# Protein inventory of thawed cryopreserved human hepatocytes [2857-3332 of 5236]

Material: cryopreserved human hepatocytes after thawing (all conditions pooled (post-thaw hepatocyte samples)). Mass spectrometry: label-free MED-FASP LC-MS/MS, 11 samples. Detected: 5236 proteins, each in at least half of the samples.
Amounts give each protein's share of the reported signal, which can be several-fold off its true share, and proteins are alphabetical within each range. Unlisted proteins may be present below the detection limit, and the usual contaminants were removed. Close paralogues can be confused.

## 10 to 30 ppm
- AAAS [Q9NRG9]
- ABCD4 [O14678]
- ABCF3 [Q9NUQ8]
- ABHD3 [Q8WU67]
- ABI1 [Q8IZP0]
- ACMSD [Q8TDX5]
- ACP1 [P24666]
- ACTL6A [O96019]
- ACTR1A [P61163]
- ADCK5 [Q3MIX3]
- ADPGK [Q9BRR6]
- ADPRS [Q9NX46]
- ADSS1 [Q8N142]
- AHCTF1 [Q8WYP5]
- AHSA1 [O95433]
- AKR1B10 [O60218]
- ALG12 [Q9BV10]
- ALG8 [Q9BVK2]
- ALKBH7 [Q9BT30]
- ANP32E [Q9BTT0]
- APOL1 [O14791]
- ARAF [P10398]
- ARFGAP1 [Q8N6T3]
- ARFGAP2 [Q8N6H7]
- ARFIP1 [P53367]
- ARHGAP35 [Q9NRY4]
- ARID1A [O14497]
- ARMT1 [Q9H993]
- ARSB [P15848]
- ASCC2 [Q9H1I8]
- ASPSCR1 [Q9BZE9]
- ATP2B3 [Q16720]
- ATP6V0D1 [P61421]
- ATP6V1C1 [P21283]
- ATP6V1E1 [P36543]
- ATP7B [P35670]
- B3GAT3 [O94766]
- BAG2 [O95816]
- BET1 [O15155]
- BLM [P54132]
- BLMH [Q13867]
- BMS1 [Q14692]
- BNIP3 [Q12983]
- BPTF [Q12830]
- BRIX1 [Q8TDN6]
- BZW2 [Q9Y6E2]
- C11orf98 [E9PRG8]
- C4A [P0C0L4]
- C8A [P07357]
- C8G [P07360]
- CAD [P27708]
- CALCOCO2 [Q13137]
- CAMK2B [Q13554]
- CAMSAP3 [Q9P1Y5]
- CC2D1A [Q6P1N0]
- CCDC168 [Q8NDH2]
- CD2AP [Q9Y5K6]
- CD9 [P21926]
- CEPT1 [Q9Y6K0]
- CKAP5 [Q14008]
- CNNM3 [Q8NE01]
- COG1 [Q8WTW3]
- COG5 [Q9UP83]
- COL6A2 [P12110]
- COPS5 [Q92905]
- COPS6 [Q7L5N1]
- COX11 [Q9Y6N1]
- COX18 [Q8N8Q8]
- CPNE1 [Q99829]
- CPSF3 [Q9UKF6]
- CREB1 [P16220]
- CRELD2 [Q6UXH1]
- CRKL [P46109]
- CTTNBP2NL [Q9P2B4]
- CUL4B [Q13620]
- CWC15 [Q9P013]
- CYB561D2 [O14569]
- CYP2C18 [P33260]
- DCAF1 [Q9Y4B6]
- DCPS [Q96C86]
- DDX28 [Q9NUL7]
- DDX41 [Q9UJV9]
- DDX56 [Q9NY93]
- DENR [O43583]
- DERL2 [Q9GZP9]
- DHX16 [O60231]
- DIO1 [P49895]
- DMAC1 [Q96GE9]
- DNAJB2 [P25686]
- DPY19L1 [Q2PZI1]
- DSG2 [Q14126]
- DYNC1LI1 [Q9Y6G9]
- ECE1 [P42892]
- EFL1 [Q7Z2Z2]
- EIF2B1 [Q14232]
- EIF2B4 [Q9UI10]
- EIF2B5 [Q13144]
- EMC7 [Q9NPA0]
- ENOSF1 [Q7L5Y1]
- ENY2 [Q9NPA8]
- ERBIN [Q96RT1]
- ERLEC1 [Q96DZ1]
- EXOC5 [O00471]
- EXOSC10 [Q01780]
- FAM98B [Q52LJ0]
- FAS [P25445]
- FASTKD2 [Q9NYY8]
- FGD4 [Q96M96]
- FHIP2A [Q5W0V3]
- FRK [P42685]
- GAK [O14976]
- GALK2 [Q01415]
- GAPVD1 [Q14C86]
- GAS2 [O43903]
- GBA1 [P04062]
- GBA3 [Q9H227]
- GCHFR [P30047]
- GDAP1 [Q8TB36]
- GDI1 [P31150]
- GET4 [Q7L5D6]
- GFER [P55789]
- GGCT [O75223]
- GMPR2 [Q9P2T1]
- GNG10 [P50151]
- GOPC [Q9HD26]
- GPAA1 [O43292]
- GPKOW [Q92917]
- GYG1 [P46976]
- H1-4 [P10412]
- H7C417, CRAL-TRIO domain-containing protein
- HAX1 [O00165]
- HBG2 [P69892]
- HDHD2 [Q9H0R4]
- HEATR3 [Q7Z4Q2]
- HECTD1 [Q9ULT8]
- HEPACAM [Q14CZ8]
- HINT3 [Q9NQE9]
- HLA-B [P01889]
- HMGB3 [O15347]
- HOOK3 [Q86VS8]
- HSPG2 [P98160]
- HTT [P42858]
- IDNK [Q5T6J7]
- IER3IP1 [Q9Y5U9]
- IFI35 [P80217]
- ISCA1 [Q9BUE6]
- ITGA6 [P23229]
- ITIH3 [Q06033]
- KIAA2013 [Q8IYS2]
- KIF21A [Q7Z4S6]
- KPNA4 [O00629]
- KRAS [P01116]
- LANCL2 [Q9NS86]
- LAS1L [Q9Y4W2]
- LDAH [Q9H6V9]
- LGALS8 [O00214]
- LGMN [Q99538]
- LIG3 [P49916]
- LRG1 [P02750]
- LRRC41 [Q15345]
- LSM8 [O95777]
- LYAR [Q9NX58]
- LYPLA2 [O95372]
- MACROH2A2 [Q9P0M6]
- MAGI1 [Q96QZ7]
- MAP4K4 [O95819]
- MAPK14 [Q16539]
- MBOAT7 [Q96N66]
- MCM3 [P25205]
- MCM4 [P33991]
- MEMO1 [Q9Y316]
- METAP1 [P53582]
- METAP2 [P50579]
- METTL17 [Q9H7H0]
- MFAP1 [P55081]
- MFSD10 [Q14728]
- MGMT [P16455]
- MICAL3 [Q7RTP6]
- MISP3 [Q96FF7]
- MKRN2 [Q9H000]
- MLIP [Q5VWP3]
- MLXIPL [Q9NP71]
- MOCOS [Q96EN8]
- MRI1 [Q9BV20]
- MRPL10 [Q7Z7H8]
- MRPL18 [Q9H0U6]
- MRPL22 [Q9NWU5]
- MRPL34 [Q9BQ48]
- MRPL41 [Q8IXM3]
- MRPL50 [Q8N5N7]
- MRPS11 [P82912]
- MRPS16 [Q9Y3D3]
- MRPS17 [Q9Y2R5]
- MRPS28 [Q9Y2Q9]
- MRPS33 [Q9Y291]
- MRTO4 [Q9UKD2]
- MT-CO1 [P00395]
- MTIF2 [P46199]
- MTMR10 [Q9NXD2]
- MTX3 [Q5HYI7]
- MYADM [Q96S97]
- MYG1 [Q9HB07]
- MYO5C [Q9NQX4]
- NAA15 [Q9BXJ9]
- NAPG [Q99747]
- NCALD [P61601]
- NCOA4 [Q13772]
- NCOA5 [Q9HCD5]
- NDUFAF4 [Q9P032]
- NEK9 [Q8TD19]
- NHLRC3 [Q5JS37]
- NMNAT1 [Q9HAN9]
- NOL11 [Q9H8H0]
- NOL6 [Q9H6R4]
- NOP10 [Q9NPE3]
- NSMCE3 [Q96MG7]
- NUDT16 [Q96DE0]
- NUDT19 [A8MXV4]
- NUDT7 [P0C024]
- NUP188 [Q5SRE5]
- NUP35 [Q8NFH5]
- NUP54 [Q7Z3B4]
- NUP88 [Q99567]
- NUTF2 [P61970]
- OCLN [Q16625]
- OSBPL11 [Q9BXB4]
- OSGEP [Q9NPF4]
- OSTF1 [Q92882]
- PARP10 [Q53GL7]
- PARP12 [Q9H0J9]
- PARS2 [Q7L3T8]
- PATL1 [Q86TB9]
- PCNT [O95613]
- PDCD6 [O75340]
- PDE12 [Q6L8Q7]
- PDE3B [Q13370]
- PDK3 [Q15120]
- PET100 [P0DJ07]
- PEX10 [O60683]
- PEX5 [P50542]
- PHF5A [Q7RTV0]
- PHYKPL [Q8IUZ5]
- PIGO [Q8TEQ8]
- PIGS [Q96S52]
- PIR [O00625]
- PISD [Q9UG56]
- PLEKHA5 [Q9HAU0]
- PLOD3 [O60568]
- PLPP6 [Q8IY26]
- PNKP [Q96T60]
- PNPLA8 [Q9NP80]
- POGLUT3 [Q7Z4H8]
- PPAN [Q9NQ55]
- PPFIA1 [Q13136]
- PPP1R12C [Q9BZL4]
- PPP2R1B [P30154]
- PRPSAP1 [Q14558]
- PSD3 [Q9NYI0]
- PSME3 [P61289]
- PTPN23 [Q9H3S7]
- PUM3 [Q15397]
- PYM1 [Q9BRP8]
- RAB12 [Q6IQ22]
- RAB3GAP1 [Q15042]
- RAB9A [P51151]
- RABGGTA [Q92696]
- RAD21 [O60216]
- RAE1 [P78406]
- RANBP3 [Q9H6Z4]
- RBBP9 [O75884]
- RBM5 [P52756]
- REXO2 [Q9Y3B8]
- RFC5 [P40937]
- RFTN1 [Q14699]
- RNASET2 [O00584]
- RNH1 [P13489]
- RPA2 [P15927]
- RPL7L1 [Q6DKI1]
- RPP30 [P78346]
- RRP1 [P56182]
- RRP8 [O43159]
- RUFY1 [Q96T51]
- S100A16 [Q96FQ6]
- SAA1 [P0DJI8]
- SCAF4 [O95104]
- SCAP [Q12770]
- SCYL1 [Q96KG9]
- SDC1 [P18827]
- SDHAF1 [A6NFY7]
- SEC23B [Q15437]
- SELENOI [Q9C0D9]
- SERPINF1 [P36955]
- SF3B5 [Q9BWJ5]
- SGSH [P51688]
- SH3BGRL3 [Q9H299]
- SHROOM3 [Q8TF72]
- SKIC2 [Q15477]
- SKIC3 [Q6PGP7]
- SLC25A44 [Q96H78]
- SLC27A4 [Q6P1M0]
- SLC31A1 [O15431]
- SLC44A1 [Q8WWI5]
- SLC6A1 [P30531]
- SMARCA5 [O60264]
- SMIM7 [Q9BQ49]
- SNAP29 [O95721]
- SNRPC [P09234]
- SNX17 [Q15036]
- SNX9 [Q9Y5X1]
- SORBS3 [O60504]
- SORL1 [Q92673]
- SPAG9 [O60271]
- SPNS1 [Q9H2V7]
- SPOUT1 [Q5T280]
- STUB1 [Q9UNE7]
- STX8 [Q9UNK0]
- STXBP2 [Q15833]
- SUGP2 [Q8IX01]
- SVIL [O95425]
- SYAP1 [Q96A49]
- TDO2 [P48775]
- TERF2IP [Q9NYB0]
- TEX10 [Q9NXF1]
- TEX264 [Q9Y6I9]
- THAP4 [Q8WY91]
- THOC6 [Q86W42]
- TMEM143 [Q96AN5]
- TMEM167A [Q8TBQ9]
- TMEM192 [Q8IY95]
- TMEM222 [Q9H0R3]
- TMEM63B [Q5T3F8]
- TMOD1 [P28289]
- TOMM40L [Q969M1]
- TRABD [Q9H4I3]
- TRAPPC3 [O43617]
- TRIR [Q9BQ61]
- TRMT5 [Q32P41]
- TSPAN9 [O75954]
- TTPAL [Q9BTX7]
- TWNK [Q96RR1]
- TYK2 [P29597]
- UBAC2 [Q8NBM4]
- UBE2G2 [P60604]
- UBE2K [P61086]
- UBE3A [Q05086]
- UBE3C [Q15386]
- UCHL5 [Q9Y5K5]
- UGT3A1 [Q6NUS8]
- UNC45A [Q9H3U1]
- UQCC1 [Q9NVA1]
- UQCC2 [Q9BRT2]
- USE1 [Q9NZ43]
- USP10 [Q14694]
- USP47 [Q96K76]
- USP8 [P40818]
- VASP [P50552]
- VMP1 [Q96GC9]
- VPS25 [Q9BRG1]
- VPS26A [O75436]
- VPS35L [Q7Z3J2]
- VPS36 [Q86VN1]
- WASHC4 [Q2M389]
- WDFY1 [Q8IWB7]
- WDR12 [Q9GZL7]
- WDR33 [Q9C0J8]
- WDR43 [Q15061]
- WDR46 [O15213]
- WWOX [Q9NZC7]
- WWP1 [Q9H0M0]
- XAB2 [Q9HCS7]
- XPO7 [Q9UIA9]
- XRCC4 [Q13426]
- YIPF3 [Q9GZM5]
- YIPF5 [Q969M3]
- YTHDF3 [Q7Z739]
- YY1 [P25490]
- ZC3H14 [Q6PJT7]
- ZC3H15 [Q8WU90]
- ZC3H18 [Q86VM9]
- ZC3H4 [Q9UPT8]

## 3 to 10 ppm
- ABCF2 [Q9UG63]
- AKT1 [P31749]
- ALG3 [Q92685]
- ALKBH5 [Q6P6C2]
- AP3M1 [Q9Y2T2]
- ATP6AP1 [Q15904]
- ATXN10 [Q9UBB4]
- B4GALT1 [P15291]
- BIN1 [O00499]
- BOLA1 [Q9Y3E2]
- BRD4 [O60885]
- CHCHD2/CHCHD2P9 [Q9Y6H1]
- COPG2 [Q9UBF2]
- COX19 [Q49B96]
- CRNKL1 [Q9BZJ0]
- CSTF1 [Q05048]
- CTSF [Q9UBX1]
- CUL2 [Q13617]
- CYBC1 [Q9BQA9]
- CYP2U1 [Q7Z449]
- CYP39A1 [Q9NYL5]
- DHX29 [Q7Z478]
- DNAJC10 [Q8IXB1]
- EEF1E1 [O43324]
- EIF2A [Q9BY44]
- EIF2B3 [Q9NR50]
- ELOVL2 [Q9NXB9]
- EXOSC2 [Q13868]
- FAM169A [Q9Y6X4]
- GOLGA3 [Q08378]
- GRTP1 [Q5TC63]
- GTPBP10 [A4D1E9]
- GTPBP3 [Q969Y2]
- HIGD2A [Q9BW72]
- HNRNPLL [Q8WVV9]
- IFIT5 [Q13325]
- IGFALS [P35858]
- IMP3 [Q9NV31]
- IPO7 [O95373]
- IST1 [P53990]
- ITCH [Q96J02]
- KIAA0319L [Q8IZA0]
- LYRM1 [O43325]
- MCM2 [P49736]
- MCM7 [P33993]
- MDN1 [Q9NU22]
- MEPCE [Q7L2J0]
- MFF [Q9GZY8]
- MFN1 [Q8IWA4]
- MMP9 [P14780]
- MRPS24 [Q96EL2]
- MSI2 [Q96DH6]
- MST1 [P26927]
- MTSS1 [O43312]
- MYO7A [Q13402]
- NEU1 [Q99519]
- NHLRC2 [Q8NBF2]
- NXF1 [Q9UBU9]
- OSBPL8 [Q9BZF1]
- OXLD1 [Q5BKU9]
- PDCD5 [O14737]
- PFDN2 [Q9UHV9]
- PLSCR1 [O15162]
- PLSCR4 [Q9NRQ2]
- POFUT2 [Q9Y2G5]
- PRPF38A [Q8NAV1]
- PRRC2A [P48634]
- PSMD10 [O75832]
- PTP4A1/PTP4A2 [Q93096]
- PTPN11 [Q06124]
- PUSL1 [Q8N0Z8]
- RANBP6 [O60518]
- RBM22 [Q9NW64]
- RILP [Q96NA2]
- RING1 [Q06587]
- RRAGA/RRAGB [Q7L523]
- SERPINA5 [P05154]
- SH2D4A [Q9H788]
- SLC22A3 [O75751]
- SLC25A17 [O43808]
- SNAP23 [O00161]
- STAM2 [O75886]
- STAT5B/STAT5A [P51692]
- SULT1A2 [P50226]
- TCAF1 [Q9Y4C2]
- TCEA1 [P23193]
- TCTA [P57738]
- TMEM201 [Q5SNT2]
- TRIM22 [Q8IYM9]
- TRIP6 [Q15654]
- USP24 [Q9UPU5]
- UTP3 [Q9NQZ2]
- VPS18 [Q9P253]
- VPS51 [Q9UID3]
- XPOT [O43592]
- ZBTB20 [Q9HC78]